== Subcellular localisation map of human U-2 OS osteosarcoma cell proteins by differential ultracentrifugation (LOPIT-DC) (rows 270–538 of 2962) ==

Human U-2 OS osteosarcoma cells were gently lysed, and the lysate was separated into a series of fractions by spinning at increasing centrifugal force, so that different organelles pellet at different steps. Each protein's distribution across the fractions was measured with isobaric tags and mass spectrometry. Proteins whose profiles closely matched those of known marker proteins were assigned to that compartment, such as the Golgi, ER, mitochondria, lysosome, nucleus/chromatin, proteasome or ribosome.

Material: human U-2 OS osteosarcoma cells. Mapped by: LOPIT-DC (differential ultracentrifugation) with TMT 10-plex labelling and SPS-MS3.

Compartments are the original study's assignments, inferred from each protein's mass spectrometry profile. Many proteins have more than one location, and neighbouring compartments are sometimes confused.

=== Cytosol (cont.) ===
- PAFAH1B2
- PAFAH1B3
- PANK2
- PAPSS1
- PAPSS2
- PBK
- PCNA  UniProt gives nucleus
- PCYT2
- PDXK
- PEA15
- PEBP1
- PFAS
- PFN1
- PGAM1
- PGD
- PGLS
- PGM1
- PGM2
- PGM2L1
- PGM3
- PGP
- PHPT1
- PIR
- PNP
- PPA1
- PPAT
- PPCS
- PPM1A
- PPM1B
- PPM1F
- PPM1G
- PPP1R14B
- PPP1R14C
- PPP1R2
- PPP1R7  UniProt gives nucleus
- PPP4R1
- PRDX6
- PREP
- PRMT6  UniProt gives nucleus
- PRPF39  UniProt gives nucleus
- PRTFDC1
- PSAT1
- PSMD10
- PSPH
- PTER
- PTGES3
- PTGR1
- PTGR2
- PTMA  UniProt gives nucleus
- PTMS
- PTPA
- PYCR3
- QNG1
- QPRT
- RABGGTA
- RABGGTB
- RABIF
- RABL2A
- RAD9A  UniProt gives nucleus
- RANBP3
- RAP1GDS1
- RBBP7  UniProt gives nucleus
- RBBP9
- RBP1
- RCCD1  UniProt gives chromosome
- RFK
- RNH1
- RNPEP  UniProt gives secreted
- S100A2
- SAE1  UniProt gives nucleus
- SARS1
- SCLY
- SCRN1
- SCRN2
- SCRN3
- SDSL
- SERPINB1
- SERPINB6
- SGTA
- SGTB
- SH3BGRL
- SH3BGRL3
- SH3BP5L
- SIRT1
- SMAP
- SMS
- SMYD5
- SRM
- SSB  UniProt gives nucleus
- ST13
- STIP1
- STMN1
- SULT1A1
- TALDO1
- TBC1D13
- TBCA
- TBCB
- TBCD
- TBPL1
- THOP1
- THTPA
- THUMPD1
- TIGAR
- TIPRL
- TKFC
- TKT
- TMSB15B
- TMSB4X
- TP53I3
- TPI1
- TPMT
- TRMT1
- TRMT61A  UniProt gives nucleus
- TSC22D2
- TTC38
- TTL
- TTLL12
- TUBA1B
- TUBA1C
- TUBA4A
- TUBB3
- TUBB4A
- TXNDC17
- UAP1
- UAP1L1
- UBA1
- UBA2
- UBA3
- UBA6
- UBE2H
- UBE2K
- UBE2L6
- UBE2M
- UBR7
- UCHL3
- UGDH
- UROD
- USP11
- USP28  UniProt gives nucleus and nucleoplasm
- USP47
- USP5
- VAT1L
- XPNPEP1
- XPO7
- XPOT
- ZBTB8OS
- ZC3HC1  UniProt gives nucleus
- ZPR1
- ZSCAN18  UniProt gives nucleus

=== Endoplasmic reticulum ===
- ABHD12
- ABHD16A
- ACSL3
- AGPAT1
- AGPAT2
- ALDH3A2
- ALG1
- ALG11
- ALG5
- ALG6
- ALG9
- ANO10  UniProt gives cell membrane
- APMAP
- ARV1
- ASPH
- ASPHD2
- ATP13A1
- ATP2A2
- ATP6AP2
- B3GLCT
- BCAP31
- BNIP1
- CAMLG
- CANX
- CCDC134
- CCPG1  UniProt gives cytoplasmic granule membrane
- CDIPT
- CDKAL1
- CEPT1
- CERS2
- CERS5
- CHID1  UniProt gives secreted and lysosome
- CISD2
- CKAP4
- CLCC1
- CLN6
- CLPTM1
- CLPTM1L
- CNPY2
- CNPY3
- COLGALT1
- COMT  UniProt gives cytoplasm and cell membrane
- CPA4  UniProt gives secreted
- CRELD1
- CYBC1
- CYP20A1
- CYP51A1
- DCHS2
- DDOST
- DHCR24
- DHCR7
- DHRS13  UniProt gives secreted
- DHRS7
- DNAJB12
- DNAJC1
- DNAJC16
- DNAJC3
- DPAGT1
- DPM1
- DPM3
- DPY19L1
- DPY19L3
- DPY19L4
- EDEM3
- ELOVL1
- EMC1
- EMC2
- EMC3
- EMC4
- EMC7
- EMC8
- ENTPD5
- ERLEC1
- ERLIN1
- ERLIN2
- ERMP1
- ERP29
- ERP44
- FADS1
- FADS2
- FADS3
- FAF2
- FDFT1
- FKBP2
- FNDC3A  UniProt gives Golgi
- FNDC3B
- FZD3
- GGCX
- GGT7
- GPAA1
- GPAT4
- GPX8
- H6PD
- HACD2
- HACD3
- HM13
- HMOX1
- HMOX2
- HSD17B12
- HYOU1
- ICMT
- IKBIP
- ILVBL
- ITPR3
- JAGN1
- KDSR
- KTN1
- LCLAT1
- LMF2
- LNPK
- LPCAT1
- LPCAT4
- LPGAT1
- LRRC59
- LSS
- MAGT1
- MARCHF6
- MBOAT2
- MBOAT7
- MIA2